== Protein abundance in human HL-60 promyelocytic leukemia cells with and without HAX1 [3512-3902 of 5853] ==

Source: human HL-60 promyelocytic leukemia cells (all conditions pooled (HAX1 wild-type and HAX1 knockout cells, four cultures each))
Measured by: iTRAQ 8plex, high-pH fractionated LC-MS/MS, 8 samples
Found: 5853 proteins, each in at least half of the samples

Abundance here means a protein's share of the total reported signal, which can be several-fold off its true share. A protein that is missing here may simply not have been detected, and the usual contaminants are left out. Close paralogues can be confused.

YTHDF3 YTH domain-containing family protein 3 — 60 ppm
COG6 Conserved oligomeric Golgi complex subunit 6 — 60 ppm
VPS26C Vacuolar protein sorting-associated protein 26C — 60 ppm
DCAF1 DDB1- and CUL4-associated factor 1 — 60 ppm
EPN1 Epsin-1 — 60 ppm
UNG Uracil-DNA glycosylase — 60 ppm
NGLY1 Peptide-N(4)-(N-acetyl-beta-glucosaminyl)asparagine amidase — 59 ppm
MTSS2 Protein MTSS 2 — 59 ppm
PHPT1 14 kDa phosphohistidine phosphatase — 59 ppm
HDHD2 Haloacid dehalogenase-like hydrolase domain-containing protein 2 — 59 ppm
RNF2 E3 ubiquitin-protein ligase RING2 — 59 ppm
ATP6AP2 Renin receptor — 59 ppm
CAMSAP1 Calmodulin-regulated spectrin-associated protein 1 — 59 ppm
USP28 Ubiquitin carboxyl-terminal hydrolase 28 — 59 ppm
PRR11 Proline-rich protein 11 — 59 ppm
CPSF4 Cleavage and polyadenylation specificity factor subunit 4 — 59 ppm
ZDHHC6 Palmitoyltransferase ZDHHC6 — 59 ppm
GK/GK3 Glycerol kinase — 59 ppm
DDX11L8/DDX12P Putative ATP-dependent DNA helicase DDX11-like protein 8 — 59 ppm
PHF10 PHD finger protein 10 — 59 ppm
NDUFS4 NADH dehydrogenase [ubiquinone] iron-sulfur protein 4, mitochondrial — 59 ppm
PPP2R5A Serine/threonine-protein phosphatase 2A 56 kDa regulatory subunit alpha isoform — 59 ppm
CSTB Cystatin-B — 59 ppm
NDUFB8 NADH dehydrogenase [ubiquinone] 1 beta subcomplex subunit 8, mitochondrial — 59 ppm
DGCR8 Microprocessor complex subunit DGCR8 — 59 ppm
EXOC8 Exocyst complex component 8 — 59 ppm
PPIL1 Peptidyl-prolyl cis-trans isomerase-like 1 — 59 ppm
PHKB Phosphorylase b kinase regulatory subunit beta — 59 ppm
SH3GLB1 Endophilin-B1 — 59 ppm
UBE2E1 Ubiquitin-conjugating enzyme E2 E1 — 59 ppm
SLC30A7 Zinc transporter 7 — 59 ppm
RBM33 RNA-binding protein 33 — 58 ppm
NSMCE1 Non-structural maintenance of chromosomes element 1 homolog — 58 ppm
BIN2 Bridging integrator 2 — 58 ppm
FLOT2 Flotillin-2 — 58 ppm
DNA2 DNA replication ATP-dependent helicase/nuclease DNA2 — 58 ppm
LMAN2L VIP36-like protein — 58 ppm
NDUFA5 NADH dehydrogenase [ubiquinone] 1 alpha subcomplex subunit 5 — 58 ppm
PTCD1 Pentatricopeptide repeat-containing protein 1, mitochondrial — 58 ppm
MARCKSL1 MARCKS-related protein — 58 ppm
TIMM8A Mitochondrial import inner membrane translocase subunit Tim8 A — 58 ppm
SUN2 SUN domain-containing protein 2 — 58 ppm
NAA30 N-alpha-acetyltransferase 30 — 58 ppm
CIZ1 Cip1-interacting zinc finger protein — 58 ppm
NDUFAF4 NADH dehydrogenase [ubiquinone] 1 alpha subcomplex assembly factor 4 — 58 ppm
GTF2E1 General transcription factor IIE subunit 1 — 58 ppm
YJU2 Splicing factor YJU2 — 58 ppm
SKP2 S-phase kinase-associated protein 2 — 58 ppm
MRPS6 Small ribosomal subunit protein bS6m — 58 ppm
FAM210A Protein FAM210A — 58 ppm
TOR4A Torsin-4A — 58 ppm
RPRD1A Regulation of nuclear pre-mRNA domain-containing protein 1A — 58 ppm
STEEP1 STING ER exit protein — 58 ppm
HIRIP3 HIRA-interacting protein 3 — 58 ppm
SHOC2 Leucine-rich repeat protein SHOC-2 — 58 ppm
GYG1 Glycogenin-1 — 57 ppm
CTSB Cathepsin B — 57 ppm
STAT2 Signal transducer and activator of transcription 2 — 57 ppm
CHMP1A Charged multivesicular body protein 1a — 57 ppm
PIAS1 E3 SUMO-protein ligase PIAS1 — 57 ppm
DPM1 Dolichol-phosphate mannosyltransferase subunit 1 — 57 ppm
MYEF2 Myelin expression factor 2 — 57 ppm
CRACR2A EF-hand calcium-binding domain-containing protein 4B — 57 ppm
SLC38A5 Sodium-coupled neutral amino acid transporter 5 — 57 ppm
FAM83D Protein FAM83D — 57 ppm
NSUN4 5-cytosine rRNA methyltransferase NSUN4 — 57 ppm
JUNB Transcription factor JunB — 57 ppm
XIAP E3 ubiquitin-protein ligase XIAP — 57 ppm
ZNF668 Zinc finger protein 668 — 57 ppm
NRBF2 Nuclear receptor-binding factor 2 — 57 ppm
PDLIM2 PDZ and LIM domain protein 2 — 57 ppm
GLRX5 Glutaredoxin-related protein 5, mitochondrial — 57 ppm
CHTOP Chromatin target of PRMT1 protein — 57 ppm
CYP20A1 Cytochrome P450 20A1 — 57 ppm
ZC3H7B Zinc finger CCCH domain-containing protein 7B — 57 ppm
SHC1 SHC-transforming protein 1 — 57 ppm
RNF181 E3 ubiquitin-protein ligase RNF181 — 57 ppm
STK38 Serine/threonine-protein kinase 38 — 57 ppm
MAVS Mitochondrial antiviral-signaling protein — 57 ppm
NUDT1 Oxidized purine nucleoside triphosphate hydrolase — 57 ppm
WDR89 WD repeat-containing protein 89 — 57 ppm
MRS2 Magnesium transporter MRS2 homolog, mitochondrial — 57 ppm
ARL14EP ARL14 effector protein — 57 ppm
SNX8 Sorting nexin-8 — 57 ppm
GOLGA4 Golgin subfamily A member 4 — 57 ppm
DNAJB12 DnaJ homolog subfamily B member 12 — 57 ppm
SLC7A2 Cationic amino acid transporter 2 — 57 ppm
TMEM70 Transmembrane protein 70, mitochondrial — 56 ppm
MRPL48 Large ribosomal subunit protein mL48 — 56 ppm
PSMB6 Proteasome subunit beta type-6 — 56 ppm
PURA Transcriptional activator protein Pur-alpha — 56 ppm
CLCN7 H(+)/Cl(-) exchange transporter 7 — 56 ppm
IKBKG NF-kappa-B essential modulator — 56 ppm
PRMT9 Protein arginine N-methyltransferase 9 — 56 ppm
PTGR3 Prostaglandin reductase 3 — 56 ppm
PTPRE Receptor-type tyrosine-protein phosphatase epsilon — 56 ppm
ARFIP2 Arfaptin-2 — 56 ppm
COG3 Conserved oligomeric Golgi complex subunit 3 — 56 ppm
NHP2 H/ACA ribonucleoprotein complex subunit 2 — 56 ppm
PPP2R5E Serine/threonine-protein phosphatase 2A 56 kDa regulatory subunit epsilon isoform — 56 ppm
POGLUT1 Protein O-glucosyltransferase 1 — 56 ppm
THAP11 THAP domain-containing protein 11 — 56 ppm
MRPL20 Large ribosomal subunit protein bL20m — 56 ppm
MRPS15 Small ribosomal subunit protein uS15m — 56 ppm
SLC2A3/SLC2A14 Solute carrier family 2, facilitated glucose transporter member 3 — 56 ppm
RIDA 2-iminobutanoate/2-iminopropanoate deaminase — 56 ppm
CARHSP1 Calcium-regulated heat-stable protein 1 — 56 ppm
HECTD3 E3 ubiquitin-protein ligase HECTD3 — 56 ppm
NRF1 Nuclear respiratory factor 1 — 56 ppm
PLGRKT Plasminogen receptor (KT) — 56 ppm
LRRC8D Volume-regulated anion channel subunit LRRC8D — 56 ppm
NUB1 NEDD8 ultimate buster 1 — 56 ppm
STX18 Syntaxin-18 — 56 ppm
WDFY1 WD repeat and FYVE domain-containing protein 1 — 56 ppm
KLC4 Kinesin light chain 4 — 56 ppm
PHF6 PHD finger protein 6 — 56 ppm
KCTD15 BTB/POZ domain-containing protein KCTD15 — 56 ppm
LPCAT3 Lysophospholipid acyltransferase 5 — 55 ppm
MAFK Transcription factor MafK — 55 ppm
ZBED4 Zinc finger BED domain-containing protein 4 — 55 ppm
C3 Complement C3 — 55 ppm
NTMT1 N-terminal Xaa-Pro-Lys N-methyltransferase 1 — 55 ppm
APOO MICOS complex subunit MIC26 — 55 ppm
ZNF22 Zinc finger protein 22 — 55 ppm
RAB27A Ras-related protein Rab-27A — 55 ppm
ANKRD44 Serine/threonine-protein phosphatase 6 regulatory ankyrin repeat subunit B — 55 ppm
USP16 Ubiquitin carboxyl-terminal hydrolase 16 — 55 ppm
TSR2 Pre-rRNA-processing protein TSR2 homolog — 55 ppm
PDXP Chronophin — 55 ppm
RDH14 Retinol dehydrogenase 14 — 55 ppm
SYNRG Synergin gamma — 55 ppm
ATP2C1 Calcium-transporting ATPase type 2C member 1 — 55 ppm
TRAPPC2L Trafficking protein particle complex subunit 2-like protein — 55 ppm
PRKAR1B cAMP-dependent protein kinase type I-beta regulatory subunit — 55 ppm
ANKRD28 Serine/threonine-protein phosphatase 6 regulatory ankyrin repeat subunit A — 55 ppm
PTPN13 Tyrosine-protein phosphatase non-receptor type 13 — 55 ppm
PGRMC1 Membrane-associated progesterone receptor component 1 — 55 ppm
URM1 Ubiquitin-related modifier 1 — 55 ppm
SENP3 Sentrin-specific protease 3 — 55 ppm
PLBD2 Putative phospholipase B-like 2 — 55 ppm
ARIH2 E3 ubiquitin-protein ligase ARIH2 — 55 ppm
USP20 Ubiquitin carboxyl-terminal hydrolase 20 — 55 ppm
PTDSS1 Phosphatidylserine synthase 1 — 55 ppm
PIK3R1 Phosphatidylinositol 3-kinase regulatory subunit alpha — 55 ppm
SNX3 Sorting nexin-3 — 55 ppm
INTS14 Integrator complex subunit 14 — 55 ppm
AP5M1 AP-5 complex subunit mu-1 — 55 ppm
L2HGDH L-2-hydroxyglutarate dehydrogenase, mitochondrial — 55 ppm
CTCF Transcriptional repressor CTCF — 55 ppm
NDUFA12 NADH dehydrogenase [ubiquinone] 1 alpha subcomplex subunit 12 — 54 ppm
SETD7 Histone-lysine N-methyltransferase SETD7 — 54 ppm
NUDT15 Nucleotide triphosphate diphosphatase NUDT15 — 54 ppm
ZFC3H1 Zinc finger C3H1 domain-containing protein — 54 ppm
SH3BGRL3 SH3 domain-binding glutamic acid-rich-like protein 3 — 54 ppm
C19orf25 UPF0449 protein C19orf25 — 54 ppm
SGPL1 Sphingosine-1-phosphate lyase 1 — 54 ppm
PNPO Pyridoxine-5'-phosphate oxidase — 54 ppm
DPP8 Dipeptidyl peptidase 8 — 54 ppm
ZNF644 Zinc finger protein 644 — 54 ppm
CDKAL1 Threonylcarbamoyladenosine tRNA methylthiotransferase — 54 ppm
FBXO7 F-box only protein 7 — 54 ppm
REEP5 Receptor expression-enhancing protein 5 — 54 ppm
SIT1 Signaling threshold-regulating transmembrane adapter 1 — 54 ppm
PCIF1 mRNA (2'-O-methyladenosine-N(6)-)-methyltransferase — 54 ppm
ACTR10 Actin-related protein 10 — 54 ppm
PLCB3 1-phosphatidylinositol 4,5-bisphosphate phosphodiesterase beta-3 — 54 ppm
CHUK Inhibitor of nuclear factor kappa-B kinase subunit alpha — 54 ppm
ASCC1 Activating signal cointegrator 1 complex subunit 1 — 54 ppm
GID8 Glucose-induced degradation protein 8 homolog — 54 ppm
ALDH3B1 Aldehyde dehydrogenase family 3 member B1 — 54 ppm
FBXL12 F-box/LRR-repeat protein 12 — 54 ppm
ETNK1 Ethanolamine kinase 1 — 54 ppm
FAHD1 Oxaloacetate tautomerase FAHD1, mitochondrial — 54 ppm
CIB1 Calcium and integrin-binding protein 1 — 54 ppm
MED29 Mediator of RNA polymerase II transcription subunit 29 — 54 ppm
NT5C 5'(3')-deoxyribonucleotidase, cytosolic type — 54 ppm
ZNF281 Zinc finger protein 281 — 54 ppm
OARD1 ADP-ribose glycohydrolase OARD1 — 54 ppm
PURB Transcriptional regulator protein Pur-beta — 54 ppm
CCDC134 Coiled-coil domain-containing protein 134 — 54 ppm
PITPNM1 Membrane-associated phosphatidylinositol transfer protein 1 — 54 ppm
AK6 Adenylate kinase isoenzyme 6 — 53 ppm
TENT4B Terminal nucleotidyltransferase 4B — 53 ppm
CENPC Centromere protein C — 53 ppm
GDAP1 Ganglioside-induced differentiation-associated protein 1 — 53 ppm
ATF7IP Activating transcription factor 7-interacting protein 1 — 53 ppm
PSMB8 Proteasome subunit beta type-8 — 53 ppm
DSP Desmoplakin — 53 ppm
DIPK2A Divergent protein kinase domain 2A — 53 ppm
USP22 Ubiquitin carboxyl-terminal hydrolase 22 — 53 ppm
DGKZ Diacylglycerol kinase zeta — 53 ppm
PPHLN1 Periphilin-1 — 53 ppm
CARNMT1 Carnosine N-methyltransferase — 53 ppm
FAM114A2 Protein FAM114A2 — 53 ppm
SMAD2 Mothers against decapentaplegic homolog 2 — 53 ppm
CHD2 Chromodomain-helicase-DNA-binding protein 2 — 53 ppm
LIN7C Protein lin-7 homolog C — 53 ppm
NAA20 N-alpha-acetyltransferase 20 — 53 ppm
SKA3 Spindle and kinetochore-associated protein 3 — 53 ppm
POLR3F DNA-directed RNA polymerase III subunit RPC6 — 53 ppm
UQCRB Cytochrome b-c1 complex subunit 7 — 53 ppm
RECQL5 ATP-dependent DNA helicase Q5 — 53 ppm
WASHC3 WASH complex subunit 3 — 53 ppm
MBOAT7 Membrane-bound acylglycerophosphatidylinositol O-acyltransferase MBOAT7 — 53 ppm
UBE2H Ubiquitin-conjugating enzyme E2 H — 53 ppm
WDR35 WD repeat-containing protein 35 — 53 ppm
TP53I3 Quinone oxidoreductase PIG3 — 53 ppm
CEBPE CCAAT/enhancer-binding protein epsilon — 53 ppm
UBP1 Upstream-binding protein 1 — 53 ppm
HSDL2 Hydroxysteroid dehydrogenase-like protein 2 — 52 ppm
PATZ1 POZ-, AT hook-, and zinc finger-containing protein 1 — 52 ppm
XPC DNA repair protein complementing XP-C cells — 52 ppm
FAM118B Protein FAM118B — 52 ppm
QTRT2 Queuine tRNA-ribosyltransferase accessory subunit 2 — 52 ppm
SPTY2D1 Protein SPT2 homolog — 52 ppm
LYPLA1 Acyl-protein thioesterase 1 — 52 ppm
KIAA0825 Uncharacterized protein KIAA0825 — 52 ppm
ACSS2 Acetyl-coenzyme A synthetase, cytoplasmic — 52 ppm
PTPRA Receptor-type tyrosine-protein phosphatase alpha — 52 ppm
LYPLAL1 Lysophospholipase-like protein 1 — 52 ppm
PAFAH1B2 Platelet-activating factor acetylhydrolase IB subunit alpha2 — 52 ppm
MECP2 Methyl-CpG-binding protein 2 — 52 ppm
CHTF8 Chromosome transmission fidelity protein 8 homolog — 52 ppm
MTCH1 Mitochondrial carrier homolog 1 — 52 ppm
PDE3B cGMP-inhibited 3',5'-cyclic phosphodiesterase 3B — 52 ppm
NSMCE4A Non-structural maintenance of chromosomes element 4 homolog A — 52 ppm
ECT2 Protein ECT2 — 52 ppm
GFUS GDP-L-fucose synthase — 52 ppm
GPATCH8 G patch domain-containing protein 8 — 52 ppm
TUBB6 Tubulin beta-6 chain — 52 ppm
SYTL1 Synaptotagmin-like protein 1 — 52 ppm
TNRC18 Trinucleotide repeat-containing gene 18 protein — 52 ppm
METTL26 Methyltransferase-like 26 — 52 ppm
E2F6 Transcription factor E2F6 — 52 ppm
GTF2H3 General transcription factor IIH subunit 3 — 52 ppm
KDSR 3-ketodihydrosphingosine reductase — 52 ppm
SCAMP2 Secretory carrier-associated membrane protein 2 — 52 ppm
ADGRE2 Adhesion G protein-coupled receptor E2 — 51 ppm
TYW1/TYW1B S-adenosyl-L-methionine-dependent tRNA 4-demethylwyosine synthase TYW1 — 51 ppm
CLTCL1 Clathrin heavy chain 2 — 51 ppm
CWC25 Pre-mRNA-splicing factor CWC25 homolog — 51 ppm
LAMTOR3 Ragulator complex protein LAMTOR3 — 51 ppm
HPS3 BLOC-2 complex member HPS3 — 51 ppm
EMC2 ER membrane protein complex subunit 2 — 51 ppm
IREB2 Iron-responsive element-binding protein 2 — 51 ppm
UGDH UDP-glucose 6-dehydrogenase — 51 ppm
HMG20B SWI/SNF-related matrix-associated actin-dependent regulator of chromatin subfamily E member 1-related — 51 ppm
PTGR2 Prostaglandin reductase 2 — 51 ppm
CCDC90B Coiled-coil domain-containing protein 90B, mitochondrial — 51 ppm
RMND5A E3 ubiquitin-protein transferase RMND5A — 51 ppm
HYDIN Hydrocephalus-inducing protein homolog — 51 ppm
KIF20A Kinesin-like protein KIF20A — 51 ppm
SPIN1/SPIN3 Spindlin-1 — 51 ppm
ALKBH4 Alpha-ketoglutarate-dependent dioxygenase alkB homolog 4 — 51 ppm
MED20 Mediator of RNA polymerase II transcription subunit 20 — 51 ppm
JAK1 Tyrosine-protein kinase JAK1 — 51 ppm
HAUS3 HAUS augmin-like complex subunit 3 — 51 ppm
ERCC4 DNA repair endonuclease XPF — 51 ppm
RGS10 Regulator of G-protein signaling 10 — 51 ppm
SURF2 Surfeit locus protein 2 — 51 ppm
MRPL46 Large ribosomal subunit protein mL46 — 51 ppm
NAXD ATP-dependent (S)-NAD(P)H-hydrate dehydratase — 51 ppm
TRAPPC6A Trafficking protein particle complex subunit 6A — 51 ppm
TIMM10B Mitochondrial import inner membrane translocase subunit Tim10 B — 51 ppm
CR1/CR1L Complement receptor type 1 — 51 ppm
IGF1R Insulin-like growth factor 1 receptor — 50 ppm
TSEN2 tRNA-splicing endonuclease subunit Sen2 — 50 ppm
ACSL1 Long-chain-fatty-acid--CoA ligase 1 — 50 ppm
MYADM Myeloid-associated differentiation marker — 50 ppm
TIA1 Cytotoxic granule associated RNA binding protein TIA1 — 50 ppm
UBN1 Ubinuclein-1 — 50 ppm
SYAP1 Synapse-associated protein 1 — 50 ppm
STX5 Syntaxin-5 — 50 ppm
KIF21B Kinesin-like protein KIF21B — 50 ppm
TIMM17A Mitochondrial import inner membrane translocase subunit Tim17-A — 50 ppm
DAD1 Dolichyl-diphosphooligosaccharide--protein glycosyltransferase subunit DAD1 — 50 ppm
SDHD Succinate dehydrogenase [ubiquinone] cytochrome b small subunit, mitochondrial — 50 ppm
MRPL55 Large ribosomal subunit protein mL55 — 50 ppm
ZBTB33 Transcriptional regulator Kaiso — 50 ppm
SPCS1 Signal peptidase complex subunit 1 — 50 ppm
COPZ1 Coatomer subunit zeta-1 — 50 ppm
NSRP1 Nuclear speckle splicing regulatory protein 1 — 50 ppm
PSD4 PH and SEC7 domain-containing protein 4 — 50 ppm
NME3 Nucleoside diphosphate kinase 3 — 50 ppm
NCR3LG1 Natural cytotoxicity triggering receptor 3 ligand 1 — 50 ppm
TMEM109 Voltage-gated monoatomic cation channel TMEM109 — 50 ppm
PIGK GPI-anchor transamidase — 50 ppm
DERL1 Derlin-1 — 50 ppm
TLK2 Serine/threonine-protein kinase tousled-like 2 — 50 ppm
RMI1 RecQ-mediated genome instability protein 1 — 50 ppm
PDCL Phosducin-like protein — 50 ppm
ERI3 ERI1 exoribonuclease 3 — 50 ppm
NFYC Nuclear transcription factor Y subunit gamma — 50 ppm
CHMP1B Charged multivesicular body protein 1b — 50 ppm
SDCBP Syntenin-1 — 50 ppm
GNG5 Guanine nucleotide-binding protein G(I)/G(S)/G(O) subunit gamma-5 — 50 ppm
MRM1 rRNA methyltransferase 1, mitochondrial — 50 ppm
PPP4R3B Serine/threonine-protein phosphatase 4 regulatory subunit 3B — 50 ppm
POLR1D DNA-directed RNA polymerases I and III subunit RPAC2 — 50 ppm
XRCC4 DNA repair protein XRCC4 — 50 ppm
MICU2 Calcium uptake protein 2, mitochondrial — 50 ppm
ADNP2 Activity-dependent neuroprotector homeobox protein 2 — 49 ppm
WDR59 GATOR2 complex protein WDR59 — 49 ppm
PACSIN3 Protein kinase C and casein kinase substrate in neurons protein 3 — 49 ppm
NEK9 Serine/threonine-protein kinase Nek9 — 49 ppm
ISCA2 Iron-sulfur cluster assembly 2 homolog, mitochondrial — 49 ppm
GTPBP2 GTP-binding protein 2 — 49 ppm
MZT2A/MZT2B Mitotic-spindle organizing protein 2A — 49 ppm
PPM1A Protein phosphatase 1A — 49 ppm
POLB DNA polymerase beta — 49 ppm
CDC7 Cell division cycle 7-related protein kinase — 49 ppm
STX16 Syntaxin-16 — 49 ppm
IFT57 Intraflagellar transport protein 57 homolog — 49 ppm
PTRHD1 Putative peptidyl-tRNA hydrolase PTRHD1 — 49 ppm
TSEN34 tRNA-splicing endonuclease subunit Sen34 — 49 ppm
E2F4 Transcription factor E2F4 — 49 ppm
PRKAB1 5'-AMP-activated protein kinase subunit beta-1 — 49 ppm
EMC7 Endoplasmic reticulum membrane protein complex subunit 7 — 49 ppm
MRPS10 Small ribosomal subunit protein uS10m — 49 ppm
MCAM Cell surface glycoprotein MUC18 — 49 ppm
ALG11 GDP-Man:Man(3)GlcNAc(2)-PP-Dol alpha-1,2-mannosyltransferase — 49 ppm
IRAK4 Interleukin-1 receptor-associated kinase 4 — 49 ppm
LENG1 Leukocyte receptor cluster member 1 — 49 ppm
CDCA7 Cell division cycle-associated protein 7 — 49 ppm
IGLL1 Immunoglobulin lambda-like polypeptide 1 — 49 ppm
SMG5 Nonsense-mediated mRNA decay factor SMG5 — 49 ppm
PDCD2L Programmed cell death protein 2-like — 49 ppm
KIAA2013 Uncharacterized protein KIAA2013 — 49 ppm
WARS2 Tryptophan--tRNA ligase, mitochondrial — 49 ppm
CHP1 Calcineurin B homologous protein 1 — 49 ppm
CLTB Clathrin light chain B — 49 ppm
AAR2 Protein AAR2 homolog — 49 ppm
TDP2 Tyrosyl-DNA phosphodiesterase 2 — 49 ppm
CMSS1 Protein CMSS1 — 49 ppm
TOR1B Torsin-1B — 49 ppm
AGFG1 Arf-GAP domain and FG repeat-containing protein 1 — 49 ppm
QPRT Nicotinate-nucleotide pyrophosphorylase [carboxylating] — 49 ppm
PTGFRN Prostaglandin F2 receptor negative regulator — 48 ppm
UBL7 Ubiquitin-like protein 7 — 48 ppm
RBL1 Retinoblastoma-like protein 1 — 48 ppm
BRD8 Bromodomain-containing protein 8 — 48 ppm
ABHD12 Lysophosphatidylserine lipase ABHD12 — 48 ppm
RABGGTB Geranylgeranyl transferase type-2 subunit beta — 48 ppm
COA6 Cytochrome c oxidase assembly factor 6 homolog — 48 ppm
RBMXL1 RNA binding motif protein, X-linked-like-1 — 48 ppm
RNF123 E3 ubiquitin-protein ligase RNF123 — 48 ppm
RICTOR Rapamycin-insensitive companion of mTOR — 48 ppm
ATP5MF ATP synthase F(0) complex subunit f, mitochondrial — 48 ppm
VARS2 Valine--tRNA ligase, mitochondrial — 48 ppm
ITPRID2 Protein ITPRID2 — 48 ppm
AMFR E3 ubiquitin-protein ligase AMFR — 48 ppm
PNPLA6 Patatin-like phospholipase domain-containing protein 6 — 48 ppm
R3HCC1 R3H and coiled-coil domain-containing protein 1 — 48 ppm
SLC25A15 Mitochondrial ornithine transporter 1 — 48 ppm
COX15 Heme A synthase COX15 — 48 ppm
FAR2 Fatty acyl-CoA reductase 2 — 48 ppm
SAR1B Small COPII coat GTPase SAR1B — 48 ppm
ZDHHC5 Palmitoyltransferase ZDHHC5 — 48 ppm
NSMCE2 E3 SUMO-protein ligase NSE2 — 48 ppm
ENAH Protein enabled homolog — 48 ppm
FAM50A Protein FAM50A — 48 ppm
SLC4A2 Anion exchange protein 2 — 48 ppm
CZIB CXXC motif containing zinc binding protein — 48 ppm
ZNF292 Zinc finger protein 292 — 48 ppm
CTU2 Cytoplasmic tRNA 2-thiolation protein 2 — 48 ppm
PDCD7 Programmed cell death protein 7 — 48 ppm
JMJD1C Probable JmjC domain-containing histone demethylation protein 2C — 48 ppm
KBTBD11 Kelch repeat and BTB domain-containing protein 11 — 48 ppm
PTP4A2/PTP4A1 Protein tyrosine phosphatase type IVA 2 — 48 ppm
ARL6IP4 ADP-ribosylation factor-like protein 6-interacting protein 4 — 48 ppm
ATP6AP1 V-type proton ATPase subunit S1 — 48 ppm
MRPL54 Large ribosomal subunit protein mL54 — 48 ppm
BUD13 BUD13 homolog — 48 ppm
TP53RK EKC/KEOPS complex subunit TP53RK — 47 ppm
TOMM5 Mitochondrial import receptor subunit TOM5 homolog — 47 ppm
HDDC2 5'-deoxynucleotidase HDDC2 — 47 ppm
NPTN Neuroplastin — 47 ppm
C5orf22 UPF0489 protein C5orf22 — 47 ppm
RRN3 RNA polymerase I-specific transcription initiation factor RRN3 — 47 ppm
F11R Junctional adhesion molecule A — 47 ppm
MEA1 Male-enhanced antigen 1 — 47 ppm
PPP1CB Serine/threonine-protein phosphatase PP1-beta catalytic subunit — 47 ppm
HEXIM1 Protein HEXIM1 — 47 ppm
TOR3A Torsin-3A — 47 ppm
MTPAP Poly(A) RNA polymerase, mitochondrial — 47 ppm
FAF2 FAS-associated factor 2 — 47 ppm
ATG5 Autophagy protein 5 — 47 ppm
FECH Ferrochelatase, mitochondrial — 47 ppm
HAUS4 HAUS augmin-like complex subunit 4 — 47 ppm
AP4E1 AP-4 complex subunit epsilon-1 — 47 ppm
BAG5 BAG family molecular chaperone regulator 5 — 47 ppm